SLC44A2, Choline transporter-like protein 2, Homo sapiens (entries 1 to 256 of 769)

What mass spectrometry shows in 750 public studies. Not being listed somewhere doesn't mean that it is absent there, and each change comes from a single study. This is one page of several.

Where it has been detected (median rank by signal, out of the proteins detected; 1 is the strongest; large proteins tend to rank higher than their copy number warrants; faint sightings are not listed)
- meningioma — no. 130 of 2100 (1 study)
- temporal artery — no. 250 of 4200 (1 study)
- occipital artery — no. 250 of 4200 (1 study)
- entorhinal cortex — no. 340 of 4800 (1 study)
- brainstem — no. 330 of 4000 (1 study)
- sputum — no. 400 of 2600 (1 study)
- MDA-MB-468 cells — no. 610 of 5600 (5 studies, 390 to 750)
- olfactory mucosa — no. 470 of 3300 (1 study)
- CA1 region of hippocampus — no. 600 of 5300 (1 study)
- meninges — no. 440 of 2800 (2 studies, 360 to 510)
- trigeminal ganglion — no. 400 of 2300 (1 study)
- substantia nigra — no. 600 of 4800 (3 studies, 500 to 930)
- temporal cortex — no. 600 of 4800 (2 studies, 470 to 730)
- iPSC-derived astrocytes (Homo sapiens with JC polyomavirus) — no. 790 of 7600 (1 study)
- perirhinal cortex — no. 640 of 4900 (1 study)
- craniopharyngioma — no. 560 of 3600 (1 study)
- olfactory bulb — no. 550 of 3000 (2 studies, 200 to 900)
- glomerulus — no. 440 of 1800 (5 studies, 350 to 630)
- blood neutrophils — no. 610 of 3500 (10 studies, middle half 450 to 710)
- kidney cortex — no. 830 of 6200 (1 study)
- thyroid — no. 500 of 2200 (1 study)
- liver sinusoidal endothelial cells — no. 880 of 6800 (1 study)
- articular chondrocytes — no. 920 of 7200 (1 study)
- soleus muscle — no. 740 of 4700 (2 studies, 94 to 1400)
- thoracic aorta — no. 920 of 6800 (1 study)
- cerebellar cortex — no. 450 of 1500 (1 study)
- endothelial colony forming cells — no. 1100 of 8300 (1 study)
- cerebral cortex — no. 880 of 5500 (5 studies, 250 to 1700)
- cartilage — no. 300 of 620 (1 study)
- epiretinal membrane — no. 410 of 1200 (1 study)
- skeletal muscle fibers — no. 530 of 1800 (3 studies, 220 to 1200)
- glomeruli — no. 500 of 1600 (3 studies, 280 to 740)
- white matter — no. 720 of 3100 (4 studies, 550 to 3000)
- trophoblast stem cells — no. 940 of 5200 (2 studies, 710 to 1200)
- low-grade serous ovarian cancer cells — no. 760 of 3400 (1 study)
- seminal vesicle — no. 580 of 1800 (1 study)
- skin tumor — no. 1100 of 6500 (1 study)
- muscle-tendon tissue — no. 740 of 3000 (1 study)
- cerebral thrombus — no. 310 of 530 (1 study)
- MRC-5 cells — no. 1100 of 5900 (1 study)
- placenta barrier model — no. 1200 of 7000 (1 study)
- iPSC-derived cardioids — no. 980 of 4600 (1 study)
- 3D bone model — no. 850 of 3300 (1 study)
- carotid atherosclerotic plaque — no. 980 of 4400 (1 study)
- urine — no. 660 of 2000 (7 studies, 260 to 1400)
- brain — no. 1000 of 4900 (4 studies, 470 to 1400)
- bone marrow stromal stem cells — no. 910 of 3700 (1 study)
- blood outgrowth endothelial cells — no. 1400 of 8300 (1 study)
- placenta — no. 750 of 2500 (1 study)
- hippocampus — no. 1000 of 4500 (4 studies, 540 to 1700)
- amnion — no. 700 of 2100 (1 study)
- aortic valve — no. 940 of 3800 (1 study)
- liver endothelial cells — no. 1400 of 8400 (1 study)
- inner limiting membrane — no. 400 of 670 (1 study)
- pancreatic duct-like organoids — no. 1000 of 4200 (1 study)
- midbrain organoids — no. 1000 of 4400 (2 studies, 790 to 1300)
- lung — no. 1200 of 5300 (6 studies, 330 to 3800)
- gingival fibroblasts (Homo sapiens with Human alphaherpesvirus 1) — no. 1100 of 5200 (1 study)
- valve interstitial cells — no. 1400 of 7600 (1 study)
- premotor cortex — no. 1000 of 3700 (1 study)
- dentate gyrus — no. 1200 of 4900 (1 study)
- skull — no. 1100 of 4200 (2 studies, 580 to 1600)
- bone marrow mesenchymal stromal cells — no. 1200 of 4800 (2 studies, 740 to 1600)
- hepatocyte-like cells — no. 960 of 3300 (1 study)
- urothelial cells — no. 1500 of 7500 (1 study)
- blood — no. 990 of 3400 (1 study)
- neutrophils — no. 940 of 3100 (4 studies, 540 to 1800)
- iPSC-derived midbrain progenitor cells — no. 1400 of 6700 (1 study)
- choroid plexus organoids — no. 1400 of 6300 (1 study)
- OE33 cells — no. 1300 of 5500 (1 study)
- hepatic stellate cells — no. 1400 of 6400 (1 study)
- RT-112 cells — no. 890 of 2600 (1 study)
- heart left ventricle — no. 1400 of 6800 (2 studies, 900 to 2000)
- organotypic epidermis — no. 1400 of 6700 (1 study)
- platelets — no. 990 of 3100 (5 studies, 580 to 2200)
- bone marrow stromal cells — no. 960 of 2800 (2 studies, 550 to 1400)
- adrenal gland — no. 1400 of 6300 (3 studies, 1000 to 3100)
- exocrine pancreas — no. 1400 of 5800 (2 studies, 1200 to 1600)
- right atrial appendage — no. 1100 of 3900 (1 study)
- occipital cortex — no. 1100 of 3800 (1 study)
- prefrontal cortex — no. 1300 of 5000 (2 studies, 760 to 1800)
- astrocytes (Homo sapiens with Human immunodeficiency virus 1 with Severe acute respiratory syndrome coronavirus 2) — no. 1400 of 5600 (1 study)
- NCI-H1568 cells — no. 1600 of 7200 (1 study)
- MRC-5 cells (Homo sapiens with Simian adenovirus Y25 with Severe acute respiratory syndrome coronavirus 2) — no. 1400 of 5900 (1 study)
- urothelial cells (Homo sapiens with BK polyomavirus) — no. 1600 of 7500 (1 study)
- kidney tubulointerstitium — no. 1500 of 6800 (1 study)
- cardiac endothelial cells — no. 1700 of 8400 (1 study)
- retina — no. 1200 of 4100 (2 studies, 960 to 1500)
- prostate — no. 1300 of 4700 (2 studies, 600 to 2000)
- kidney endothelial cells — no. 1800 of 8500 (1 study)
- uterine fluid — no. 940 of 2400 (1 study)
- iPSC-derived endothelial cells — no. 1600 of 6700 (1 study)
- temporal lobe — no. 1200 of 3800 (1 study)
- vertebral bone marrow — no. 530 of 760 (1 study)
- brain endothelial cells — no. 1800 of 8500 (1 study)
- cerebellum — no. 1200 of 3700 (5 studies, 480 to 1600)
- interventricular septum — no. 1400 of 5400 (1 study)
- femoral artery — no. 1200 of 3600 (1 study)
- esophagus — no. 1500 of 5800 (3 studies, 860 to 3700)
- astrocytes (Homo sapiens with Severe acute respiratory syndrome coronavirus 2) — no. 1500 of 5600 (1 study)
- bronchoalveolar lavage fluid — no. 840 of 1800 (1 study)
- limbal epithelial stem cells — no. 1300 of 4100 (1 study)
- pelvis — no. 1500 of 5400 (1 study)
- inner annulus fibrosus — no. 620 of 970 (1 study)
- adipose tissue mast cells — no. 1100 of 3000 (1 study)
- umbilical vein endothelial cells — no. 1500 of 5600 (2 studies, 970 to 2100)
- N/TERT-1 keratinocytes — no. 1700 of 6900 (1 study)
- bile duct — no. 1400 of 4600 (1 study)
- cervical squamous cell carcinoma cells — no. 1600 of 6300 (1 study)
- heart — no. 1300 of 4200 (3 studies, 1100 to 1600)
- colon goblet cells — no. 1700 of 6800 (1 study)
- SK-BR-3 cells — no. 1500 of 5600 (3 studies, 1400 to 2700)
- lung endothelial cells — no. 1900 of 8500 (1 study)
- kidney tubular epithelial cells — no. 2000 of 9200 (1 study)
- dermal fibroblasts — no. 1600 of 5800 (6 studies, 1200 to 2900)
- H226 cells — no. 1200 of 3100 (1 study)
- coronary artery smooth muscle cells — no. 1400 of 4000 (1 study)
- hepatic progenitor cells — no. 1200 of 3400 (1 study)
- anus — no. 1100 of 2600 (1 study)
- diffuse intrinsic pontine glioma cells — no. 1400 of 4100 (1 study)
- pheochromocytoma cells — no. 1300 of 3600 (1 study)
- thrombus — no. 750 of 1200 (1 study)
- appendix — no. 970 of 2000 (1 study)
- iPSC-derived midbrain dopaminergic neurons — no. 1800 of 6800 (2 studies, 1100 to 2500)
- IMR-90 cells — no. 1900 of 7500 (1 study)
- blood platelets — no. 970 of 1900 (3 studies, 930 to 1600)
- iPSC-derived astrocytes — no. 1800 of 6800 (4 studies, 570 to 3300)
- D283 Med cells — no. 2200 of 9600 (1 study)
- hippocampal graft (Homo sapiens with Mus musculus) — no. 1900 of 7600 (1 study)
- myocardium — no. 1200 of 2800 (1 study)
- T47D cells — no. 1800 of 6200 (2 studies, 1700 to 1800)
- iPSC-derived cortical neurons — no. 1600 of 5500 (2 studies, 1400 to 1900)
- anterior lens capsule — no. 1700 of 5500 (1 study)
- olfactory neuroepithelial cells — no. 1200 of 2900 (1 study)
- parietal cortex — no. 1400 of 3700 (1 study)
- myotubes — no. 1300 of 3500 (2 studies, 1300 to 1400)
- skin mast cells — no. 1200 of 2900 (1 study)
- gastric cancer cell lines — no. 2000 of 7500 (1 study)
- iPSC-derived neural cells — no. 2100 of 8300 (1 study)
- left ventricle — no. 1600 of 5000 (5 studies, 1400 to 2100)
- epidermal keratinocytes — no. 1300 of 3400 (2 studies, 980 to 1700)
- Ishikawa cells — no. 1700 of 5400 (2 studies, 1300 to 2100)
- synovial fibroblasts — no. 1800 of 6000 (1 study)
- lung alveoli — no. 960 of 1700 (1 study)
- cortical organoids — no. 1600 of 4800 (5 studies, 660 to 2700)
- skeletal muscle — no. 1300 of 2800 (8 studies, middle half 1000 to 1600)
- pericytes (Homo sapiens with Human immunodeficiency virus 1 with Severe acute respiratory syndrome coronavirus 2) — no. 1900 of 6500 (1 study)
- LNCaP cells — no. 1800 of 6100 (6 studies, 1000 to 5400)
- induced hepatocytes — no. 1800 of 5900 (1 study)
- ARPE-19 cells — no. 1900 of 6600 (2 studies, 1600 to 2200)
- tear fluid — no. 1200 of 2400 (4 studies, 900 to 1600)
- iPSC-derived dopaminergic neurons — no. 2200 of 8800 (1 study)
- bronchial epithelial cells (Homo sapiens with Severe acute respiratory syndrome coronavirus 2) — no. 1700 of 5400 (1 study)
- epidermis — no. 1200 of 2400 (2 studies)
- mammary xenograft tumor (Homo sapiens with Mus musculus) — no. 2200 of 8100 (1 study)
- pericytes — no. 1900 of 6500 (1 study)
- prostate tumor orthograft (Homo sapiens with Mus musculus) — no. 1300 of 3000 (1 study)
- colon — no. 1600 of 4400 (6 studies, 840 to 3200)
- cerebral organoids — no. 1900 of 6500 (6 studies, 1100 to 2600)
- osteoblasts — no. 2000 of 7100 (1 study)
- low-grade serous ovarian carcinoma cell lines — no. 1800 of 5500 (1 study)
- urinary bladder — no. 1600 of 4600 (1 study)
- A673 cells — no. 1900 of 6300 (1 study)
- amniotic fluid — no. 1000 of 1700 (2 studies, 910 to 1100)
- left atrial appendage — no. 1100 of 2200 (1 study)
- proximal tubular epithelial cells — no. 1900 of 6400 (1 study)
- HLE-B3 cells — no. 1700 of 4600 (1 study)
- MCF-7 cells — no. 1700 of 4800 (26 studies, middle half 1300 to 2200)
- RS4;11 cells — no. 1900 of 5800 (1 study)
- pericytes (Homo sapiens with Severe acute respiratory syndrome coronavirus 2) — no. 2000 of 6500 (1 study)
- skin fibroblasts — no. 1700 of 4400 (5 studies, 1300 to 2500)
- MCF7 and T47D cells — no. 2100 of 7400 (1 study)
- vertebra — no. 1900 of 5700 (1 study)
- subcutaneous adipose tissue — no. 1600 of 3900 (3 studies, 1500 to 1700)
- medulloblastoma tumor — no. 2300 of 8300 (1 study)
- OECM-1 cells — no. 2100 of 6700 (1 study)
- cancer-associated fibroblasts — no. 2100 of 6700 (2 studies, 1100 to 3000)
- frontal cortex — no. 1500 of 3700 (5 studies, 840 to 1800)
- kidney — no. 1600 of 3900 (5 studies, 1000 to 2800)
- iPSC-derived myoblasts — no. 1900 of 5700 (1 study)
- breast tumor — no. 1700 of 4600 (3 studies, 1200 to 2500)
- nasal mucosa — no. 1600 of 4000 (1 study)
- pancreatic stellate cells — no. 1700 of 4200 (1 study)
- HFFF2 cells — no. 2100 of 6700 (1 study)
- MO3.13 cells — no. 1500 of 3100 (1 study)
- feces (microbial community with Homo sapiens) — no. 1000 of 1600 (1 study)
- induced neurons — no. 2100 of 6400 (5 studies, 1000 to 2800)
- outer annulus fibrosus — no. 1000 of 1500 (1 study)
- intermediate monocytes — no. 1700 of 4100 (1 study)
- lung microvascular endothelial cells — no. 1800 of 4600 (1 study)
- PC-3 cells — no. 1900 of 5400 (4 studies, 420 to 5700)
- honeycomb cyst airway — no. 1600 of 3500 (1 study)
- left ventricle myocardium — no. 1400 of 2800 (1 study)
- trophectoderm-like cells — no. 2500 of 8600 (1 study)
- Purkinje cells — no. 1600 of 3400 (1 study)
- pancreatic islets — no. 2000 of 5800 (2 studies, 1600 to 2400)
- lentoid bodies — no. 2500 of 8700 (1 study)
- iPSC-derived neuronal cells — no. 2300 of 7600 (1 study)
- neural progenitor cells — no. 2300 of 7500 (2 studies, 1900 to 2800)
- CaOV3 cells — no. 1900 of 5000 (1 study)
- LX-2 cells — no. 2300 of 7300 (2 studies, 2100 to 2500)
- BT-20 cells — no. 2100 of 6000 (2 studies, 1700 to 2600)
- ovarian tumor — no. 2300 of 7300 (3 studies, 1200 to 3000)
- aortic endothelial cells — no. 2100 of 6100 (2 studies, 2000 to 2300)
- bronchial epithelial cells (Homo sapiens with Severe acute respiratory syndrome-related coronavirus) — no. 2000 of 5400 (1 study)
- PEO1 cells — no. 2200 of 6300 (1 study)
- motor cortex — no. 1500 of 3000 (1 study)
- HaCaT cells — no. 2500 of 8400 (3 studies, 2200 to 3500)
- BT-474 cells — no. 2400 of 7700 (2 studies, 1700 to 3200)
- alveolar type 2 epithelial cells — no. 1400 of 2600 (1 study)
- visceral adipose tissue — no. 1400 of 2400 (2 studies, 1300 to 1400)
- Calu-3 cells (Homo sapiens with Severe acute respiratory syndrome coronavirus 2) — no. 2400 of 7400 (3 studies, 1700 to 3100)
- foreskin fibroblasts — no. 2400 of 7200 (1 study)
- HMy2.C1R cells — no. 2500 of 7700 (1 study)
- stem cell-derived cardiomyocyte aggregates — no. 1800 of 4000 (1 study)
- right atrium — no. 2100 of 5200 (2 studies, 2000 to 2100)
- KYSE-270 cells — no. 2600 of 8300 (1 study)
- amygdala — no. 1200 of 1700 (1 study)
- pancreatic tumor — no. 2600 of 8200 (2 studies, 1600 to 3600)
- AGS cells — no. 2100 of 5200 (2 studies, 1500 to 2600)
- ACH-3P cells — no. 1500 of 2600 (1 study)
- thyroid gland — no. 1800 of 4000 (1 study)
- left atrium — no. 2100 of 5300 (1 study)
- bronchial epithelial cells — no. 2000 of 4600 (2 studies, 1500 to 2500)
- dorsolateral prefrontal cortex — no. 1600 of 2800 (1 study)
- brain organoids (Homo sapiens with Oropouche virus) — no. 2100 of 5200 (1 study)
- low-density neutrophils — no. 1600 of 3100 (1 study)
- HCT-15 cells — no. 2300 of 5900 (2 studies, 1600 to 2900)
- hTERT-BJ-5ta fibroblasts — no. 1400 of 2300 (1 study)
- HGEK-16 gingival keratinocytes — no. 1600 of 3100 (1 study)
- BT-549 cells — no. 2500 of 7000 (1 study)
- embryonic stem cells — no. 2800 of 9000 (3 studies)
- small airway — no. 1500 of 2600 (1 study)
- VM-Cub-1 cells — no. 1500 of 2400 (1 study)
- astrocytes — no. 2100 of 4800 (2 studies, 1500 to 2700)
- BJ fibroblasts — no. 1500 of 2500 (1 study)
- skin organoid epidermis — no. 2500 of 7100 (1 study)
- cultured adipocytes — no. 2300 of 6000 (1 study)
- fibroblasts — no. 2300 of 5700 (6 studies, 1100 to 3500)
- iPSC-derived cardiomyocytes — no. 2400 of 6400 (4 studies, 1700 to 3100)
- prostate cancer organoids — no. 2500 of 7100 (1 study)
- internal thoracic artery endothelial cells — no. 1700 of 3000 (1 study)
- HGEK-16 gingival keratinocytes (Homo sapiens with Aggregatibacter actinomycetemcomitans) — no. 1800 of 3300 (1 study)
- Calu-3 cells — no. 2600 of 7400 (2 studies, 2100 to 3100)
- brain microvascular endothelial cells — no. 2200 of 5300 (3 studies, 1800 to 3300)
- neural stem cell spheroids — no. 1600 of 2600 (1 study)
- GP2d cells — no. 2400 of 6200 (1 study)
- DLD-1 cells — no. 2700 of 7800 (4 studies, 2500 to 3500)
- KM12L4a cells — no. 2300 of 5600 (1 study)
- mesenchymal stem cells — no. 1700 of 3000 (2 studies, 1100 to 2300)
- medulla oblongata — no. 1700 of 2900 (1 study)
- transplanted colon organoids — no. 2100 of 4700 (1 study)
- metastatic pancreatic ductal adenocarcinoma tumor — no. 2600 of 7000 (1 study)
- nasal epithelium ALI culture — no. 2100 of 4300 (1 study)
- MDA-MB-415 cells — no. 2000 of 4000 (1 study)
- SW48 cells — no. 1800 of 3400 (1 study)